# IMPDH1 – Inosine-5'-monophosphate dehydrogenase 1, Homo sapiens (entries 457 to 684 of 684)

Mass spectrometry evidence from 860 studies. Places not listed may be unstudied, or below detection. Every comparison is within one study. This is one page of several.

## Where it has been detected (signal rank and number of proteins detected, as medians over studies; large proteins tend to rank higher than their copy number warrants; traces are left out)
• NCI-H23 cells [#3500 of 6100 (2 studies, 1200 to 5700)]
• A549 cells (Homo sapiens with Human adenovirus C serotype 5) [#3300 of 5600 (1 study)]
• urinary bladder [#3000 of 4600 (1 study)]
• TEX cells [#3700 of 6800 (1 study)]
• PNT1A cells [#3300 of 5300 (1 study)]
• RPE-1 cells [#3000 of 4600 (1 study)]
• transplanted colon organoids [#3700 of 6700 (1 study)]
• Caco-2 cells (Homo sapiens with Severe acute respiratory syndrome coronavirus 2) [#3600 of 6100 (2 studies, 2400 to 4700)]
• Calu-3 cells [#3900 of 7400 (2 studies, 3100 to 4800)]
• KM12L4a cells [#3400 of 5600 (1 study)]
• iPSC-derived cardiomyocytes [#4300 of 8800 (2 studies, 3900 to 4700)]
• Hep3B2.1-7 cells [#3700 of 6600 (1 study)]
• T-ALL cells [#4000 of 7500 (1 study)]
• exocrine pancreas parenchyma [#3600 of 5900 (1 study)]
• hepatic stellate cells [#3700 of 6400 (1 study)]
• ovarian tumor [#4200 of 8100 (2 studies, 3900 to 4500)]
• CD8+ CAR-T cells [#3700 of 6400 (1 study)]
• skin organoid epidermis [#3900 of 7100 (1 study)]
• medulloblastoma [#4100 of 7700 (2 studies, 3100 to 5100)]
• stem cell-derived cerebral organoids [#3500 of 5600 (1 study)]
• pancreatic islets [#3600 of 5800 (2 studies, 3000 to 4200)]
• NIH:OVCAR-3 cells [#3400 of 4900 (1 study)]
• pericytes [#3900 of 6500 (1 study)]
• myocardium [#3800 of 6000 (1 study)]
• LPS141 cells [#4000 of 6600 (1 study)]
• NCI-H2030 cells [#4300 of 7900 (1 study)]
• OV231 cells [#4200 of 7200 (1 study)]
• embryonic stem cells [#4700 of 9000 (3 studies, 2000 to 4700)]
• VL-17A cells [#3900 of 6100 (1 study)]
• 293T cells (Homo sapiens with Severe acute respiratory syndrome coronavirus 2) [#4300 of 7600 (1 study)]
• embryoid bodies [#4300 of 7200 (1 study)]
• placenta barrier model [#4200 of 7000 (1 study)]
• pericytes (Homo sapiens with Severe acute respiratory syndrome coronavirus 2) [#4100 of 6500 (1 study)]
• mammary xenograft tumor (Homo sapiens with Mus musculus) [#4600 of 8100 (1 study)]
• pericytes (Homo sapiens with Human immunodeficiency virus 1 with Severe acute respiratory syndrome coronavirus 2) [#4200 of 6500 (1 study)]
• Merkel cell carcinoma xenograft tumor (Homo sapiens with Mus musculus) [#5400 of 11000 (1 study)]
• cerebral organoids [#4500 of 7500 (3 studies, 2400 to 4800)]
• jejunal mucosa [#4200 of 6400 (1 study)]
• ARPE-19 cells [#4800 of 8300 (1 study)]
• jejunal enterocytes [#4100 of 6200 (1 study)]
• iPSC-derived cardiac cells [#4400 of 6800 (1 study)]
• TIG-3 cells [#4300 of 6700 (1 study)]
• metastatic pancreatic ductal adenocarcinoma tumor [#4500 of 7000 (1 study)]
• iPSC-derived neural cells [#4900 of 8300 (1 study)]
• H441 cells [#4700 of 7600 (1 study)]
• iPSC-derived neuronal cells [#4900 of 7600 (1 study)]
• thoracic aorta [#4700 of 6800 (1 study)]
• synovial membrane [#4800 of 7000 (1 study)]
• medulloblastoma tumor [#5200 of 8300 (1 study)]
• pancreatic neuroendocrine neoplasm [#4900 of 7000 (1 study)]
• trophectoderm-like cells [#5500 of 8600 (1 study)]
• 1BR3-hTERT cells [#5200 of 7400 (1 study)]
• NCI-H660 cells [#5900 of 9500 (1 study)]

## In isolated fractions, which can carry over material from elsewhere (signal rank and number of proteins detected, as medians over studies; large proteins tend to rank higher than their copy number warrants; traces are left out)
• HEK293T cells, microsomes [#150 of 6400 (1 study)]
• HEK293F cells, cytoplasm [#670 of 5700 (1 study)]
• HEK293 cells, cytosol [#620 of 3500 (1 study)]
• HEK293T cells, gel filtration complex fractions [#430 of 1500 (1 study)]
• fibroblasts, cytosol (Homo sapiens with Murine respirovirus) [#910 of 5900 (1 study)]
• fibroblasts, cytosol [#920 of 6100 (1 study)]
• HEK293 cells, soluble fraction [#930 of 4300 (1 study)]
• PC-3 cells, membranes [#1200 of 4600 (1 study)]
• K562 cells, NP-40-soluble fraction [#1300 of 5400 (1 study)]
• retina, lysis buffer extract [#1300 of 4400 (1 study)]
• HBEC34-KT cells, culture medium [#1400 of 5000 (1 study)]
• Huh7 cells, cytoplasm [#1500 of 5700 (1 study)]
• angular gyrus, sarkosyl-insoluble fraction [#2100 of 7500 (1 study)]
• engineered vascular tissue, ECM-enriched extract (guanidine) [#2300 of 7800 (1 study)]

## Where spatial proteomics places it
• cytosol [U2OS cells, HEK293 cells, THP-1 cells, A549 cells]
• cytosol, including cytoskeleton [HCC827 cells]

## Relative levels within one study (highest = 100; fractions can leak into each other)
• haematopoietic and lymphoid cancer cell lines 100, autonomic ganglia cancer cell lines 73, skin cancer cell lines 57, prostate cancer cell lines 56, down to biliary tract cancer cell lines 28
• SK-BR-3 cells 100, HCC1569 cells 40, HCC70 cells 37, HCC1954 cells 37, down to BT-549 cells 19
• SUM185PE cells 100, HCC2157 cells 83, HCC1599 cells 82, MDA-MB-468 cells 61, down to BT-549 cells 36
• foreskin fibroblasts 100, induced pluripotent stem cells 36, embryoid bodies 33
• RKO cells 100, HT-29 cells 91, induced pluripotent stem cells 15
• SKM-1 cells 100, PL-21 cells 82, NB4 cells 77, U-937 cells 73, down to SET-2 cells 16
• SH-4 cells 100, G-361 cells 77, A375 cells 68, SK-MEL-1 cells 67, down to SK-MEL-3 cells 46
• SEM cells 100, TANOUE cells 99, ALL-PO cells 86, Kasumi-2 cells 83, down to PF-382 cells 28
• 697 cells 100, Kasumi-2 cells 98, PEER cells 89, Kasumi-10 cells 83, down to RPMI-8402 cells 21
• KYSE-270 cells 100, COR-L24 cells 98, TT cells 69, SU.86.86 cells 44
• HUVEC 100, iPSC-derived endothelial cells 73, induced pluripotent stem cells 21
• SK-N-AS cells 100, HEK293T cells 75, CAL-33 cells 65, Jurkat cells 43
• stromal vascular fraction 100, white adipose tissue 66, adipocytes 29
• HuH-1 cells 100, PH5CH hepatocytes 54, HuH-6 cells 42, SNU-387 cells 41, down to HLF cells 7
• NCI-H1975 cells 100, K562 cells 80, A431 cells 69, Jurkat cells 69, down to NCI-H2030 cells 14
• PANC-1 cells 100, SW1990 cells 99, HPAC cells 52, MIA PaCa-2 cells 49, down to Panc 10.05 cells 17
• RKO cells 100, K562 cells 51, MCF7 cells 49, HEK293 cells 41, down to GAMG cells 5
• HuH-1 cells 100, PH5CH cells 54, Huh-6 cells 41, SNU-387 cells 40, down to HLF cells 7
• NCI-H1975 cells culture medium 100, NCI-H1437 cells culture medium 57, NCI-H23 cells culture medium 44
• OVSAHO cells 100, IGROV1 cells 71, ES-2 cells 64, KURAMOCHI cells 63, down to JHOC-5 cells 28
• MOLM-16 cells 100, K562 cells 66, NOMO-1 cells 44
• fractions of HEK293T cells: microsomes 100, whole 23, REEP5-positive ER membrane vesicles 18
• fractions of HEK293T cells: microsomes 100, whole 24, SEC61b-positive ER membrane vesicles 21

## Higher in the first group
• human 22Rv1 prostate cancer cells; PeS-9 (4 µM, 48 h) vs DMSO vehicle: 1.7x (n=3)
• human 22Rv1 prostate cancer cells vs human RWPE-1 benign prostate epithelial cells; 22Rv1 prostate cancer cells vs benign RWPE-1 cells, both in MEM: 2.2x (n=3)
• human A549 lung adenocarcinoma cells; dexamethasone (1 µM, 48 h) vs untreated: 1.6x (n=4)
• primary human brain astrocytes cultured from healthy cortical tissue; SARS-CoV-2 infection vs mock: 1.5x (n=3)
• primary B cells isolated from human peripheral blood and cultured; EBV infection (2 days) vs uninfected: 1.4x (n=3)
• primary B cells isolated from human peripheral blood and cultured; EBV infection (4 days) vs uninfected: 2.1x (n=3)
• primary B cells isolated from human peripheral blood and cultured; EBV infection (7 days) vs uninfected: 1.8x (n=3)
• primary B cells isolated from human peripheral blood and cultured; EBV infection (14 days) vs uninfected: 1.5x (n=3)
• primary B cells isolated from human peripheral blood and cultured; EBV infection (28 days) vs uninfected: 1.3x (n=3)
• chromatin fraction of human BLaER1 cells; 24 h after induction vs uninduced, both DMSO vehicle: 1.6x (n=3)
• surgically resected breast tissue from patients with triple-negative breast cancer; triple-negative breast tumor vs matched adjacent non-tumor tissue: 1.9x (n=9)
• human Calu-3 cells; SARS-CoV-2 infection (24 h) vs mock: 1.6x (n=3)
• colon tissue from colorectal cancer patients; colorectal cancer tumor vs adjacent normal tissue: 2.4x (n=45)
• colorectal carcinoma tissue vs colorectal adenoma tissue; colorectal cancer vs adenoma: 1.8x (n=30)
• 10-week cortical organoids differentiated from human induced pluripotent stem cells vs human induced pluripotent stem cells (UCLiOO017-A-1 line); cortical organoids (BrainPhys medium) vs undifferentiated iPSCs: 1.6x (n=3)
• human HCT116 colorectal cancer cells; BRG1 knockout after 8 months vs early time point: 1.4x (n=2)
• human HEK293T cells; MG132 vs DMSO in cysteine-free medium: 1.5x (n=4)
• human hiPSC-derived Ngn2-induced neurons vs human hiPSCs; Ngn2-induced neurons (18 days) vs hiPSCs: 6.9x (n=2)
• H9 human embryonic stem cells differentiating into induced neurons by NGN2 induction; day 2 vs day 0 of neuronal differentiation: 1.6x (n=2)
• H9 human embryonic stem cells differentiating into induced neurons by NGN2 induction; day 4 vs day 0 of neuronal differentiation: 1.6x (n=2)
• human iPSC-derived endothelial cells vs human induced pluripotent stem cells; iPSC-derived endothelial cells (day 21) vs undifferentiated iPSCs: 2.9x (n=3)
• human KOLF2.1J iPSCs differentiated into neurons in culture; day 10 of neuronal differentiation vs undifferentiated iPSCs: 1.6x (n=5)
• human KOLF2.1J iPSCs differentiated into neurons in culture; day 14 of neuronal differentiation vs undifferentiated iPSCs: 2.1x (n=5)
• human KOLF2.1J iPSCs differentiated into neurons in culture; day 21 of neuronal differentiation vs undifferentiated iPSCs: 1.7x (n=5)
• human KOLF2.1J iPSCs differentiated into neurons in culture; day 28 of neuronal differentiation vs undifferentiated iPSCs: 1.7x (n=5)
• human NGN3-inducible iPSC-derived neurons (NGN3m line) differentiated in culture; day 5 vs day 0 of doxycycline-induced NGN3 differentiation: 2.1x (n=3)
• human NGN3-inducible iPSC-derived neurons (NGN3m line) differentiated in culture; day 5 vs day 3 of doxycycline-induced NGN3 differentiation: 1.9x (n=3)
• human jejunal enteroids derived from adult stem cells; apical-out suspension culture vs Matrigel culture, both in differentiation medium for 6 days: 2.8x (n=4)
• human JeKo-1 mantle cell lymphoma cells with CRISPR activation; RNF19B activation vs non-targeting control, both after CTL019 CAR-T cells: 1.8x (n=3)
• human K029A melanoma cells; chronic BRAF-inhibitor resistant vs parental, both DMSO-treated: 2x (n=3)
• human MDA-MB-231 triple-negative breast cancer cells; radioresistant vs parental (radiosensitive): 3.5x (n=3)
• human PC3 prostate cancer cells vs human RWPE-1 benign prostate epithelial cells; PC3 prostate cancer cells vs benign RWPE-1 cells, both in MEM: 1.5x (n=3)
• human RWPE-1 benign prostate epithelial cells; KSFM vs MEM culture medium in RWPE-1 cells: 1.8x (n=3)
• sonicate fluid from arthroplasty components removed at revision surgery from people; periprosthetic joint infection vs non-infectious arthroplasty failure: 12x (n=24)
• human TIG-3 diploid fibroblasts and lines derived from them; c-Myc transformed vs immortalized parent line: 1.7x (n=4)

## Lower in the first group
• human BT-549 breast cancer cells vs human MCF-10A breast epithelial cells; BT-549 triple-negative breast cancer cells vs non-tumorigenic MCF-10A cells: 5.5x (n=9)
• engineered cardiac microtissues from human embryonic stem cell-derived cardiomyocytes and fibroblasts; hESC-macrophage engraftment vs no macrophages, day 3: 2x (n=7)
• human CHLA-10 Ewing sarcoma cells with doxycycline-inducible EWSR1-FLI1 shRNA; doxycycline-induced EWSR1-FLI1 knockdown vs untreated: 2x (n=3)
• cultured human cells; STM METTL3 inhibitor vs DMSO: 1.4x (n=4)
• embryoid bodies differentiated from human H9 embryonic stem cells vs human H9 embryonic stem cells; embryoid body differentiation vs undifferentiated stem cells: 1.3x (n=3)
• FACS-sorted erythroid cells from in vitro differentiation of human CD34+ hematopoietic stem and progenitor cells; orthochromatic stage vs polychromatophilic stage: 1.9x (n=4)
• human EW-1 Ewing sarcoma cells with doxycycline-inducible EWSR1-FLI1 shRNA; doxycycline-induced EWSR1-FLI1 knockdown vs untreated: 1.8x (n=3)
• human EW-22 Ewing sarcoma cells with doxycycline-inducible EWSR1-FLI1 shRNA; doxycycline-induced EWSR1-FLI1 knockdown vs untreated: 1.5x (n=3)
• human GSC456 glioblastoma stem cells; YRDC knockdown vs control knockdown, both in high threonine medium: 1.5x (n=4)
• human HEK293 cells; MRPS27 knockout vs wild type: 1.8x (n=4)
• human HEK293T cells; chronic heat stress 39 °C for 1 day vs 37 °C, wild type: 1.9x (n=3)
• human HEK293T cells; chronic heat stress 39 °C for 4 days vs 37 °C, wild type: 1.7x (n=3)
• human HEK293T cells; chronic heat stress 39 °C for 4 days vs 37 °C, Hsp90α knockout: 2.1x (n=3)
• human HEK293T cells; chronic heat stress 39 °C for 4 days vs 37 °C, Hsp90β knockout: 1.6x (n=3)
• human HEK293T cells; miR-34a vs negative control siRNA: 1.4x (n=5)
• human HEK293T cells; abasic-modified miR-34a vs negative control siRNA: 1.4x (n=5)
• human HFF-1 foreskin fibroblasts; HCMV infection (48 h) vs mock, in wild-type cells: 1.8x (n=4)
• human HFF-1 foreskin fibroblasts; HCMV infection (72 h) vs mock, in wild-type cells: 2.2x (n=4)
• human HFF-1 foreskin fibroblasts; HCMV infection (48 h) vs mock, in ZAP knockout cells: 1.6x (n=4)
• human HFF-1 foreskin fibroblasts; HCMV infection (72 h) vs mock, in ZAP knockout cells: 1.6x (n=4)
• human HL-60 acute myeloid leukemia cells; venetoclax-azacitidine resistant subline vs parental: 2.3x (n=4)
• human HT-1080 cells; PSTK knockout vs wild type, both treated with BSO: 1.5x (n=5)
• human HT29 colorectal cancer cells; PHD2 and GSTP1 double knockout vs control: 1.5x (n=3)
• human Huh7 cells; 10 µM DUBTAC A1 (48 h) vs DMSO: 1.6x (n=3)
• human imBMEP-A immortalized bone marrow erythroid progenitor cells; day 7 vs day 0 of differentiation: 56x (n=8)
• induced hepatocytes differentiated from human iPSCs in culture vs human induced pluripotent stem cells; induced hepatocytes vs iPSCs, both control: 8.3x (n=5)
• human iPSC-derived NGN2-induced glial-free excitatory neurons (igNeurons) differentiated from iPSCs; day 40 neurons vs undifferentiated iPSCs: 2.2x (n=3)
• human induced pluripotent stem cells 201B7 vs human dermal fibroblasts HDF1388 in culture; iPSC 201B7 vs parental dermal fibroblasts: 1.6x (n=3)
• human Ff-I01 iPSCs differentiated into hepatocyte-like cells in 2D culture; day 7 of differentiation vs day 0 iPSCs: 1.7x (n=3)
• human Ff-I01 iPSCs differentiated into hepatocyte-like cells in 2D culture; day 9 of differentiation vs day 0 iPSCs: 2.1x (n=3)
• human Ff-I01 iPSCs differentiated into hepatocyte-like cells in 2D culture; day 11 of differentiation vs day 0 iPSCs: 3.7x (n=3)
• human Ff-I01 iPSCs differentiated into hepatocyte-like cells in 2D culture; day 13 of differentiation vs day 0 iPSCs: 3.6x (n=3)
• human Ff-I01 iPSCs differentiated into hepatocyte-like cells in 2D culture; day 21 of differentiation vs day 0 iPSCs: 2.9x (n=3)
• human K562 cells with SNORD127 gene inactivated; PMA vs untreated, in SNORD127-inactivated cells: 1.6x (n=3)
• human K562 cells with SNORD91A gene inactivated; PMA vs untreated, in SNORD91A-inactivated cells: 1.8x (n=4)
• immortalized human KM155C25 skeletal muscle satellite cells; differentiation day 2 (48 h) vs proliferating myoblasts (day -1): 1.4x (n=3)
• immortalized human KM155C25 skeletal muscle satellite cells; differentiation day 3 (72 h) vs proliferating myoblasts (day -1): 1.3x (n=3)
• human LUHMES cells differentiated towards neurons in culture; day 15 of differentiation vs day 0, wild type: 2.9x (n=3)
• human MCF7 breast cancer cells; STARD7 shRNA knockdown vs control shRNA: 2.5x (n=3)
• human MDA-MB-231 breast cancer cells vs human MCF-10A breast epithelial cells; MDA-MB-231 triple-negative breast cancer cells vs non-tumorigenic MCF-10A cells: 3.3x (n=9)
• human MHH-ES-1 Ewing sarcoma cells with doxycycline-inducible EWSR1-FLI1 shRNA; doxycycline-induced EWSR1-FLI1 knockdown vs untreated: 2.1x (n=3)
• mitochondria isolated from COX4I1-knockout human MOLM-13 leukemia cells; wild-type COX4I1 cDNA vs empty vector: 1.5x (n=3)
• monocyte-derived myeloid cells from healthy human blood donors; CAF-induced MDSC vs immature dendritic cells: 2.1x (n=3)
• human PaTu-8902 pancreatic cancer cells; 5 uM brequinar (24 h) vs DMSO: 1.3x (n=3)
• human RD-ES Ewing sarcoma cells with doxycycline-inducible EWSR1-FLI1 shRNA; doxycycline-induced EWSR1-FLI1 knockdown vs untreated: 2.3x (n=3)
• human ReNcell neural stem cells differentiated into neurons; day 3 vs day 0 of neuronal induction, 2D culture: 1.9x (n=2)
• human ReNcell neural stem cells differentiated into neurons; day 8 vs day 0 of neuronal induction, 2D culture: 3x (n=2)
• human ReNcell neural stem cells differentiated into neurons; day 18 vs day 0 of neuronal induction, 2D culture: 2x (n=2)
• human ReNcell neural stem cells differentiated into neurons; day 3 vs day 0 of neuronal induction, 3D culture: 1.5x (n=2); this study has 2 more such comparisons
• human SH-SY5Y neuroblastoma cells; retinoic acid (7 days) vs vehicle: quantified only in vehicle 7 d (n=3)
• human SH-SY5Y neuroblastoma cells; differentiated vs undifferentiated, wild type: 2.1x (n=3)
• human SH-SY5Y neuroblastoma cells; retinoic acid in 10% FBS for 6 days vs undifferentiated: 1.7x (n=3)
• human SH-SY5Y neuroblastoma cells; retinoic acid then retinoic acid plus TPA in 10% FBS for 6 days vs undifferentiated: 1.7x (n=3)
• human SH-SY5Y neuroblastoma cells; retinoic acid in 3% FBS for 6 days vs undifferentiated: 1.6x (n=3)
• human SH-SY5Y neuroblastoma cells; differentiation for 10 days vs undifferentiated, wild type: 1.5x (n=3)
• formalin-fixed paraffin-embedded soft tissue sarcoma tumours from patients; leiomyosarcoma vs undifferentiated pleomorphic sarcoma: 1.9x (n=10)
• human SW620 colorectal adenocarcinoma cells vs human SW480 colorectal adenocarcinoma cells; SW620 vs SW480 cells: 1.5x (n=3)
• human T-5H-FC#1 myxoid liposarcoma model cells transduced with lentiviral shRNA, grown as adherent monolayer cultures; GPX1 shRNA knockdown vs non-targeting control shRNA: 1.8x (n=3)
• PMA-differentiated human THP-1 macrophages vs human THP-1 cells; PMA-differentiated M0 macrophages vs undifferentiated THP-1 monocytes: 2.1x (n=3)
• human U1 promonocytic cells latently infected with HIV-1; prostratin vs untreated: 1.3x (n=3)
• human U-2 OS osteosarcoma cells; CPSF6 knockdown vs non-silencing control, both at 37 °C: 1.5x (n=4)

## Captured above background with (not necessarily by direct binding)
• anti-FLAG pull-downs from human CHLA-06 atypical teratoid rhabdoid tumor cells; 3xFLAG-AMBRA1 pull-down vs 3xFLAG alone, both with pevonedistat: 2.6x (n=5)
• biotinylated DNA pull-downs from nuclear extracts of human glioblastoma stem cells; IQGAP3 promoter region 1 DNA pull-down vs control pull-down: quantified only in promoter region 1 (n=2)
• biotinylated DNA pull-downs from nuclear extracts of human glioblastoma stem cells; IQGAP3 promoter region 2 DNA pull-down vs control pull-down: quantified only in promoter region 2 (n=2)
• anti-ARID1A co-immunoprecipitations from human HBLAK urothelial cells; ARID1A antibody pull-down vs IgG control: quantified only in ARID1A IP (n=3)
• His-PARP10 pull-downs from human HCT116 cell lysate; PARP10 pull-down vs control pull-down: 18x (n=4)
• anti-FLAG immunoprecipitates from human HEK293 cells expressing FLAG-PYROXD1 vs anti-FLAG immunoprecipitates from human HEK293 cells (parental); FLAG-PYROXD1 pull-down vs parental control, with NADP+: 2.2x (n=3)
• APEX2 proximity-labelling streptavidin pull-downs from human HEK293 Flp-In T-REx cells; APEX2-ULK1 vs APEX2 alone, both with non-targeting siRNA: 4.1x (n=3)
• APEX2 proximity-labelling streptavidin pull-downs from human HEK293 Flp-In T-REx cells; APEX2-ULK1 vs APEX2 alone, both with FIP200 siRNA: 2.9x (n=3)
• pull-downs with recombinant K57A-Rlig1 from lysates of human HEK293 Rlig1-knockout cells vs pull-downs with beads alone from lysates of human HEK293 Rlig1-knockout cells; K57A-Rlig1 pull-down vs bead control, unstressed cells: quantified only in K57A-Rlig1 (n=3)
• pull-downs with recombinant K57A-Rlig1 from lysates of human HEK293 Rlig1-knockout cells vs pull-downs with beads alone from lysates of human HEK293 Rlig1-knockout cells; K57A-Rlig1 pull-down vs bead control, menadione-treated cells: quantified only in K57A-Rlig1 (n=3)
• NeutrAvidin pull-downs of biotinylated proteins from human HEK293T cells overexpressing PARP-7 fusion proteins; Myc-BirA*-PARP-7 proximity labeling vs GFP-PARP-7 control: quantified only in BirA*-PARP-7 (n=2)
• anti-FLAG pull-downs from human HEK293T cells co-expressing FICD and PLD3; FICD-FLAG pull-down vs untagged FICD control: 3.7x (n=3)
• RNA-binding protein pull-downs from human Jurkat T cells co-incubated with EVs from RBE cells; EV RNA-tagged pull-down vs control, 3 h co-incubation: 3.6x (n=3)
• APEX2 proximity-labelling streptavidin pull-downs from human U2OS Flp-In T-REx cells expressing mitochondria-anchored FRB-FIS1; APEX2-ULK1 wild type vs APEX2 alone, both tethered to mitochondria: 4.5x (n=3)

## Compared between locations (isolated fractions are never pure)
• Homo sapiens; primary adipocytes vs stromal vascular fraction: 3.4x lower (n=7)
• archival FFPE triple-negative breast cancer tissue, laser-microdissected cellular neighborhoods; immune-enriched vs tumor-enriched cellular neighborhood: 1.9x higher (n=4)
• Homo sapiens CD4+ T cells; nucleus vs cytosol, resting cells: 1.9x lower (n=3)
• Homo sapiens CD4+ T cells; membrane/organelle fraction vs cytosol, resting cells: 2.3x lower (n=3)
• Homo sapiens cultured cells; nucleus vs cytoplasm in mock-infected cells: 5.2x lower (n=4)
• Homo sapiens; fibroblasts vs iPSCs: 2.8x higher (n=3)
• Homo sapiens; foreskin fibroblasts vs HS980 embryonic stem cells: 1.4x higher (n=3)
• Homo sapiens HEK293F cells; nuclear fraction vs cytoplasmic fraction: 10x lower (n=4)
• human HEK293T cells expressing cleavable epitope-tagged REEP5; microsomes vs cell lysate: 4x higher (n=3)
• human HEK293T cells expressing cleavable epitope-tagged SEC61b; microsomes vs cell lysate: 3.8x higher (n=3)
• Homo sapiens; HepG2 cells vs PH5CH hepatocytes: 1.8x lower (n=3)
• Homo sapiens; HLE cells vs PH5CH hepatocytes: 5.5x lower (n=3)
• Homo sapiens; HT-29 cells vs iPSCs: 6.1x higher (n=3)
• Homo sapiens; HUVECs vs iPSCs: 3.8x higher (n=3)
• Homo sapiens; hiPS cells vs HEK293 cells, both carrying inducible KRAB-dCas9: 3.3x lower (n=3)
• extracellular vesicles from conditioned medium of human Jurkat cells; 100,000 g pellet vs 10,000 g pellet: 1.9x lower (n=3)
• Homo sapiens; KURAMOCHI vs OVSAHO cells: 1.6x lower (n=6)
• Homo sapiens; KURAMOCHI vs NIHOVCAR3 cells: 2x higher (n=6)
• Homo sapiens; KURAMOCHI vs CAOV3 cells: 1.8x higher (n=6)
• Homo sapiens; MCF-7 vs HEK293 cells: 1.7x lower (n=3)
• human neural stem cells; nucleus vs cytosol: 2.4x lower (n=4)
• Homo sapiens; islets vs exocrine tissue, non-pregnant: 1.7x lower (n=6)
• Homo sapiens; RKO cells vs iPSCs: 6.7x higher (n=3)
• Homo sapiens; skull vs pelvis: 1.7x lower (n=15)
• Homo sapiens; fibroblast-like synoviocytes vs mesenchymal stromal cells: 1.5x lower (n=5)

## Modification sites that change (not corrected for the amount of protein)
• K428 acetylation (P20839): human HAP1 cells; HDAC3 knockout with catalytically inactive HDAC3 vs wild type: 1.6x lower (n=3)